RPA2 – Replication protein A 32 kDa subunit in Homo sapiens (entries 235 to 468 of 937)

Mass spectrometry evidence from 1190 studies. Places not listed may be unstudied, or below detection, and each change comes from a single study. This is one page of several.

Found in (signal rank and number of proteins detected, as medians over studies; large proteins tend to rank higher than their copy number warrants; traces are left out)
- DKFZ-BT40 cells	no. 1400 of 5600 (1 study)
- RD cells	no. 1600 of 7700 (2 studies)
- colon cancer cells	no. 1400 of 6100 (1 study)
- U251 cells	no. 1400 of 5400 (3 studies, 1300 to 1700)
- kidney organoids	no. 1100 of 3500 (1 study)
- podocytes	no. 950 of 2700 (2 studies, 710 to 1200)
- A673 cells	no. 1400 of 5900 (2 studies, 1300 to 1500)
- ERα-CALUX cells	no. 1300 of 4700 (1 study)
- Huh7 cells	no. 1600 of 7000 (12 studies, middle half 1200 to 1900)
- MDA-MB-231 cells	no. 1300 of 4700 (35 studies, middle half 1000 to 1900)
- tumor pericytes	no. 1400 of 5600 (1 study)
- cerebral organoids	no. 1500 of 6100 (7 studies, 630 to 2900)
- SKOV3-IP1 cells	no. 1500 of 6300 (1 study)
- OCI-Ly1 cells	no. 1700 of 7900 (1 study)
- hESC-derived organoids	no. 1600 of 7200 (1 study)
- ovary	no. 1100 of 3600 (2 studies, 840 to 1400)
- ovarian tumor	no. 1600 of 7300 (3 studies, 1300 to 2100)
- Caco-2 cells (Homo sapiens with Severe acute respiratory syndrome coronavirus 2)	no. 1300 of 5100 (4 studies, 1100 to 2100)
- C1R cells	no. 890 of 2200 (1 study)
- testis	no. 1400 of 5700 (1 study)
- WPMY-1 cells	no. 1100 of 3100 (1 study)
- transplanted colon organoids	no. 1300 of 4700 (1 study)
- ML-2 cells	no. 1500 of 5800 (1 study)
- iPSC-derived midbrain dopaminergic neurons	no. 1600 of 6800 (2 studies, 1100 to 2000)
- Patu-T cells	no. 1000 of 2800 (1 study)
- B cells	no. 1000 of 2900 (3 studies, 560 to 2100)
- DAOY cells	no. 1500 of 5900 (2 studies, 1100 to 1900)
- IGROV1 cells	no. 1400 of 5200 (1 study)
- A549 cells (Homo sapiens with Influenza A virus)	no. 1600 of 7100 (4 studies, 850 to 4000)
- aortic endothelial cells	no. 1500 of 6100 (2 studies, 1400 to 1700)
- JSQ-3 cells	no. 1100 of 3300 (1 study)
- 22Rv1 cells	no. 1400 of 5100 (9 studies, middle half 1200 to 2100)
- MKL-1 cells (Homo sapiens with Merkel cell polyomavirus)	no. 1200 of 3900 (1 study)
- A375R cells	no. 1500 of 5600 (1 study)
- THP-1 cells	no. 1400 of 5000 (16 studies, middle half 1100 to 1700)
- LNCaP cells	no. 1400 of 5000 (8 studies, middle half 1100 to 1800)
- NB1 cells	no. 1800 of 8300 (2 studies, 1500 to 2000)
- prostate cancer cells	no. 1800 of 8400 (2 studies, 750 to 2900)
- giant cell tumor of bone cells	no. 1700 of 7000 (1 study)
- iPSC-derived microglia	no. 1600 of 6500 (3 studies, 1200 to 1600)
- iPSC-derived retinal pigment epithelium	no. 1700 of 7600 (1 study)
- pancreatic tumor	no. 1700 of 7600 (3 studies, 1600 to 2600)
- iPSC-derived cardiomyocyte differentiation culture	no. 1300 of 4400 (1 study)
- tonsil	no. 1200 of 3600 (2 studies, 1100 to 1300)
- trophoblast stem cells	no. 1400 of 5200 (2 studies, 850 to 2000)
- pelvis	no. 1500 of 5400 (1 study)
- A431/CCKBR cells	no. 1200 of 3500 (1 study)
- iPS cells	no. 1200 of 3800 (4 studies, 960 to 2600)
- intermediate monocytes	no. 1300 of 4100 (1 study)
- blood outgrowth endothelial cells	no. 1800 of 8300 (1 study)
- Panc-1 cells	no. 1500 of 5600 (8 studies, middle half 1300 to 1800)
- KM12L4a cells	no. 1500 of 5600 (1 study)
- MEG-01 cells	no. 1700 of 7300 (2 studies, 950 to 2500)
- HPNE cells	no. 1400 of 4900 (1 study)
- JHOC-5 cells	no. 1700 of 6900 (2 studies)
- pancreatic neuroendocrine neoplasm	no. 1700 of 7000 (1 study)
- BeWo b30 cells	no. 1300 of 4000 (1 study)
- paraganglioma	no. 1200 of 3500 (1 study)
- LUHMES cells	no. 1400 of 4700 (2 studies, 790 to 2000)
- neurons	no. 1600 of 5800 (1 study)
- enteroids	no. 1600 of 6300 (1 study)
- epidermis of skin equivalent	no. 1200 of 3700 (1 study)
- BT-474 cells	no. 1600 of 5800 (4 studies, 1100 to 3600)
- NCI-H1650 cells	no. 1200 of 3300 (1 study)
- NALM-6 cells	no. 1900 of 8100 (1 study)
- cervical squamous cell carcinoma cells	no. 1700 of 6300 (1 study)
- N/TERT keratinocytes	no. 1400 of 4700 (1 study)
- RPE1 cells	no. 1300 of 3800 (4 studies, 1100 to 1700)
- H1975 cells	no. 1100 of 3000 (1 study)
- NCI-H23 cells	no. 1500 of 5400 (2 studies, 1000 to 2100)
- Huh7 cells (Homo sapiens with Severe acute respiratory syndrome coronavirus 2)	no. 1600 of 5900 (2 studies, 1500 to 1700)
- monocytes (Homo sapiens with Zika virus)	no. 1100 of 2800 (1 study)
- DLD-1 cells	no. 1300 of 3800 (9 studies, middle half 1000 to 1800)
- gastric cancer cell lines	no. 1800 of 7500 (1 study)
- monocyte-derived mature dendritic cells (Homo sapiens with Human alphaherpesvirus 1)	no. 1300 of 3900 (1 study)
- Huh7 cells (Homo sapiens with Zika virus)	no. 900 of 1800 (1 study)
- MCF-7 cells	no. 1400 of 4600 (29 studies, middle half 1300 to 2200)
- RD cells (Homo sapiens with Enterovirus A71)	no. 1100 of 2600 (1 study)
- EA.hy926 cells	no. 1900 of 7900 (2 studies, 770 to 3000)
- retina	no. 1400 of 4100 (2 studies, 700 to 2000)
- HBEC3-KT cells	no. 1400 of 4600 (1 study)
- LM3 cells	no. 1500 of 5300 (1 study)
- pluripotent stem cell-derived neurons	no. 1400 of 4100 (1 study)
- Calu-3 cells	no. 1800 of 7400 (2 studies, 1700 to 1900)
- SCC-25 cells	no. 1200 of 3300 (1 study)
- HEK293T cells (Homo sapiens with Severe acute respiratory syndrome coronavirus 2)	no. 1600 of 5200 (1 study)
- bone marrow mesenchymal progenitor cells	no. 1300 of 3500 (1 study)
- spleen	no. 1200 of 3200 (1 study)
- colon organoids	no. 1200 of 3300 (3 studies, 780 to 2100)
- lung adenocarcinoma cells	no. 1800 of 7100 (2 studies, 1000 to 2600)
- lymphoblastoid cells	no. 1300 of 3600 (2 studies, 1100 to 1500)
- HaCaT cells	no. 1500 of 4900 (6 studies, 810 to 2400)
- SK-N-SH cells	no. 1200 of 3300 (1 study)
- ES-2 cells	no. 1500 of 4800 (1 study)
- 451Lu cells	no. 1400 of 4000 (1 study)
- anterior lens capsule	no. 1600 of 5500 (1 study)
- HPAF-II cells	no. 1500 of 4900 (1 study)
- MDA-MB-415 cells	no. 1400 of 4000 (1 study)
- PC-3 cells	no. 1700 of 5800 (10 studies, middle half 1400 to 1700)
- neuroblastoma cells	no. 1100 of 2700 (2 studies, 980 to 1300)
- pancreatic cancer cells	no. 1700 of 6300 (3 studies, 1500 to 2600)
- U2OS cells	no. 1600 of 5200 (18 studies, middle half 1200 to 2200)
- BT-549 cells	no. 1700 of 5900 (4 studies, 920 to 2700)
- 786-O cells	no. 900 of 1600 (1 study)
- SCC61 cells	no. 1300 of 3300 (1 study)
- skin-derived mast cells	no. 1400 of 4100 (1 study)
- cardiac organoids	no. 1600 of 5200 (2 studies, 1100 to 2100)
- Huh7 cells (Homo sapiens with Poliovirus)	no. 950 of 1800 (1 study)
- monocytes	no. 1200 of 2900 (4 studies, 880 to 1500)
- subcutaneous adipose tissue	no. 1600 of 4800 (2 studies, 700 to 2400)
- temporal lobe	no. 1400 of 3800 (1 study)
- lymph node	no. 1000 of 2000 (1 study)
- olfactory mucosa	no. 1300 of 3300 (1 study)
- SNU-387 cells	no. 1800 of 6300 (2 studies, 1700 to 1900)
- umbilical vein endothelial cells	no. 1700 of 5600 (4 studies, 1200 to 2500)
- SK-N-SH cells (Homo sapiens with Japanese encephalitis virus)	no. 1300 of 3200 (1 study)
- adipose tissue mast cells	no. 1200 of 3000 (1 study)
- pancreatic duct-like organoids	no. 1600 of 5200 (2 studies, 1200 to 2000)
- low-grade serous ovarian carcinoma cell lines	no. 1700 of 5500 (1 study)
- lung	no. 1600 of 4700 (7 studies, 720 to 3200)
- SK-N-SH cells (Homo sapiens with West Nile virus)	no. 1300 of 3200 (1 study)
- thyroid	no. 1000 of 2000 (2 studies, 940 to 1100)
- H4 cells	no. 1600 of 5100 (1 study)
- H226 cells	no. 1300 of 3100 (1 study)
- intestinal epithelial cell monolayers	no. 1700 of 5500 (1 study)
- ACH-3P cells	no. 1200 of 2600 (1 study)
- vertebra bone marrow	no. 1700 of 5400 (1 study)
- HT-29 cells	no. 1900 of 7100 (6 studies, 1200 to 3400)
- RH36 cells	no. 1500 of 4300 (1 study)
- vertebra	no. 1700 of 5700 (1 study)
- SEM cells	no. 2100 of 8100 (1 study)
- NCI-H838 cells	no. 1300 of 3100 (1 study)
- OKF6/TERT1 cells	no. 1500 of 4100 (1 study)
- LNCaP-abl cells	no. 1000 of 1900 (1 study)
- OVSAHO cells	no. 1600 of 5000 (1 study)
- Huh7 cells (Homo sapiens with Dengue virus)	no. 1000 of 1800 (1 study)
- HCA2 fibroblasts	no. 1000 of 2000 (1 study)
- MOLT-4 cells	no. 1700 of 5600 (2 studies, 1700 to 1800)
- A549 cells (Homo sapiens with Influenza B virus)	no. 1700 of 5300 (1 study)
- Caki-1 cells	no. 1200 of 2800 (2 studies, 920 to 1600)
- SUM159PT cells	no. 1800 of 5600 (5 studies, 870 to 3600)
- CaOV3 cells	no. 1700 of 5000 (1 study)
- SQ20B cells	no. 1300 of 3200 (1 study)
- tumor interstitial fluid	no. 1100 of 2200 (1 study)
- iPSC-derived podocytes	no. 1400 of 3400 (1 study)
- HepG2 cells	no. 1900 of 6700 (17 studies, middle half 1400 to 2800)
- SCC13 cells	no. 1600 of 4400 (1 study)
- T24 cells	no. 1800 of 6100 (2 studies, 1500 to 2200)
- ARPE-19 cells	no. 1900 of 6600 (2 studies, 1300 to 2500)
- pericytes (Homo sapiens with Severe acute respiratory syndrome coronavirus 2)	no. 1900 of 6500 (1 study)
- HD-MB03 cells	no. 1600 of 4300 (2 studies, 1400 to 1700)
- dermal microvascular endothelial cells	no. 2000 of 6700 (2 studies, 1900 to 2000)
- dermal lymphatic endothelial cells	no. 1600 of 4600 (1 study)
- hTERT RPE-1 cells	no. 2000 of 7100 (3 studies, 860 to 4200)
- iPSC-derived neural stem cells (Homo sapiens with Dengue virus)	no. 930 of 1500 (1 study)
- aortic valve	no. 1500 of 3800 (1 study)
- lentoid bodies	no. 2300 of 8700 (1 study)
- HLE-B3 cells	no. 1600 of 4600 (1 study)
- differentiated SH-SY5Y cells	no. 880 of 1300 (1 study)
- pancreatic cancer cell lines	no. 1400 of 3500 (1 study)
- pericytes (Homo sapiens with Human immunodeficiency virus 1 with Severe acute respiratory syndrome coronavirus 2)	no. 2000 of 6500 (1 study)
- OVCAR-3 cells	no. 2100 of 7300 (3 studies, 1300 to 2800)
- mesenchymal stem cells	no. 2000 of 6900 (2 studies, 1800 to 2200)
- glioma stem cells	no. 2100 of 7000 (3 studies, 2000 to 2900)
- iPSC-derived neuronal cells	no. 2100 of 7600 (1 study)
- 92-1 cells	no. 1300 of 2900 (1 study)
- MIA PaCa-2 cells	no. 1800 of 5200 (11 studies, middle half 1400 to 2400)
- SK-HEP-1 cells	no. 1500 of 3600 (1 study)
- thyroid gland	no. 1600 of 4100 (2 studies, 1500 to 1600)
- kidney	no. 1500 of 3700 (2 studies, 1300 to 1700)
- Flp-In T-REx 293 cells	no. 2300 of 8300 (1 study)
- RERF-LC-KJ cells	no. 1400 of 3300 (1 study)
- skull	no. 1600 of 4200 (2 studies, 1400 to 1800)
- breast	no. 1900 of 5900 (3 studies, 1200 to 2500)
- hTERT-BJ-5ta fibroblasts	no. 1200 of 2300 (1 study)
- diffuse intrinsic pontine glioma cells	no. 1300 of 2600 (1 study)
- coronary artery endothelial cells	no. 1700 of 4700 (3 studies, 1200 to 2600)
- keratinocytes	no. 1600 of 4200 (4 studies, 1400 to 2400)
- BJ-5ta cells	no. 2000 of 6400 (1 study)
- ACHN cells	no. 1500 of 3400 (1 study)
- retinal pigment epithelium	no. 2200 of 7100 (1 study)
- pancreatic islets	no. 1700 of 4700 (3 studies, 1500 to 2400)
- HPDE cells	no. 1300 of 2500 (1 study)
- HUVEC	no. 2100 of 6500 (5 studies, 1300 to 2200)
- ileum	no. 1500 of 3500 (1 study)
- KBM-7 cells	no. 2200 of 7500 (1 study)
- KGN cells	no. 1600 of 4100 (3 studies, 1500 to 1700)
- LS174T cells	no. 1800 of 4700 (2 studies, 1300 to 2200)
- Ewing sarcoma xenograft tumors (Homo sapiens with Mus musculus)	no. 1900 of 5600 (1 study)
- A549 cells	no. 2000 of 6300 (27 studies, middle half 1400 to 2600)
- skin mast cells	no. 1400 of 2900 (1 study)
- WM-266-4 cells	no. 1300 of 2500 (1 study)
- interventricular septum	no. 1900 of 5400 (1 study)
- pericytes	no. 2100 of 6500 (1 study)
- iPSC-derived astrocytes	no. 2100 of 6900 (3 studies, 570 to 3300)
- EGI-1 cells	no. 2000 of 5800 (1 study)
- RPTEC/TERT1 cells	no. 1500 of 3300 (2 studies, 1400 to 1600)
- RKO cells	no. 2000 of 5600 (8 studies, middle half 1700 to 2300)
- bone marrow mesenchymal stem cells	no. 2200 of 7100 (1 study)
- BE(2)-C cells	no. 1900 of 5400 (2 studies, 1900 to 2000)
- head and neck squamous cell carcinoma tumor	no. 2500 of 9200 (1 study)
- SK-BR-3 cells	no. 2000 of 5600 (3 studies, 1600 to 3800)
- Capan-2 cells	no. 1300 of 2400 (3 studies, 1200 to 1400)
- U-87 MG cells	no. 1900 of 5200 (4 studies, 1700 to 2900)
- olfactory neuroepithelial cells	no. 1400 of 2900 (1 study)
- AGS cells	no. 1900 of 5300 (3 studies, 1800 to 2200)
- Calu-3 cells (Homo sapiens with Severe acute respiratory syndrome coronavirus 2)	no. 2300 of 7400 (4 studies, 1700 to 4200)
- HaCaT cells (Homo sapiens with Human alphaherpesvirus 1)	no. 2000 of 5800 (1 study)
- frontal cortex	no. 1700 of 3900 (4 studies, 1400 to 2300)
- ChiPS4 cells	no. 1600 of 3900 (1 study)
- T47D cells	no. 1800 of 4800 (7 studies, 1300 to 3600)
- THP-1 macrophages	no. 1900 of 4900 (5 studies, 1200 to 2700)
- glioblastoma cells	no. 2100 of 6400 (5 studies, 360 to 4900)
- iPSC-derived neural stem cells	no. 1000 of 1500 (1 study)
- hCMEC/D3 cells	no. 2000 of 5500 (2 studies, 1800 to 2100)
- jejunal mucosa	no. 2100 of 6400 (1 study)
- SW480 and SW620 cells	no. 1600 of 3700 (1 study)
- iPSC-derived astrocytes (Homo sapiens with JC polyomavirus)	no. 2300 of 7600 (1 study)
- iPSC-derived neural stem cells (Homo sapiens with Zika virus)	no. 1000 of 1500 (1 study)
- induced neurons	no. 2100 of 5900 (5 studies, 1400 to 3000)
- astrocytes	no. 2000 of 5600 (1 study)
- astrocytes (Homo sapiens with Human immunodeficiency virus 1 with Severe acute respiratory syndrome coronavirus 2)	no. 2000 of 5600 (1 study)
- colorectal adenoma	no. 2000 of 5200 (2 studies, 1900 to 2000)
- HEK293A cells	no. 1800 of 4400 (1 study)
- adipose-derived stem cells	no. 1500 of 3100 (1 study)
- stem cell-derived islets	no. 1900 of 4700 (1 study)
- bone marrow plasma cells	no. 1900 of 4900 (2 studies, 1900 to 2000)
- low-density neutrophils	no. 1600 of 3200 (1 study)
- brainstem organoids	no. 1500 of 3000 (1 study)
- THP-1 cells (Homo sapiens with Mycobacterium marinum)	no. 1500 of 3100 (1 study)
- SK-OV-3 cells	no. 1800 of 4400 (4 studies, 1500 to 1900)
- monocyte-derived macrophages	no. 2100 of 5700 (7 studies, 1500 to 2600)
- WM239A cells	no. 2300 of 7200 (1 study)
- PANC-1 and stellate cell co-culture	no. 1300 of 2200 (1 study)